== clpP (ATP-dependent Clp protease proteolytic subunit), Proteus mirabilis ==

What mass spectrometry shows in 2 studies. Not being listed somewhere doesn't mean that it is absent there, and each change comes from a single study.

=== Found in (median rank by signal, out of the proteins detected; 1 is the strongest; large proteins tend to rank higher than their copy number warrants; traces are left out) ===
- cultured cells: #210 of 1700 (1 study)
- biofilm (Proteus mirabilis with Escherichia coli): #440 of 5300 (1 study)
- biofilm (Proteus mirabilis with Enterococcus faecalis): #470 of 5000 (1 study)
- biofilm (Proteus mirabilis with Escherichia coli with Enterococcus faecalis): #520 of 5700 (1 study)